Title: UDP-glucosamine

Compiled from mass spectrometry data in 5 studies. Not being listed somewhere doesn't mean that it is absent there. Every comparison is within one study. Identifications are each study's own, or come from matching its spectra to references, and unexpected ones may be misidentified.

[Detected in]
* sea ice (microbial community) — 2 studies
* feces (Mus musculus) — 1 study
* cultured cells (Nitzschia lecointei) — 1 study
* open ocean surface seawater (microbial community) — 1 study
* seawater (microbial community) — 1 study
* oceanic water column (microbial community) — 1 study

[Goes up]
* high-cellulose purified diet vs low-fiber purified diet, both with anti-PD-1 — feces of female C57BL/6J mice bearing subcutaneous tumors — 3.1x (n=6)
* high-cellulose purified diet with 1.9% inulin vs low-fiber purified diet, both with anti-PD-1 — feces of female C57BL/6J mice bearing subcutaneous tumors — 8.9x (n=6)
* high-cellulose purified diet with 8% inulin vs low-fiber purified diet, both with anti-PD-1 — feces of female C57BL/6J mice bearing subcutaneous tumors — 240x (n=6)

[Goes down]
* 4 °C vs -1 °C, at salinity 32 — axenic cultures of the Antarctic sea-ice diatom Nitzschia lecointei — 2x (n=3)
* 02:00 vs 14:00 sampling time — particulate microbial community from surface seawater (15 m) of the North Pacific Subtropical Gyre — 2x (n=17)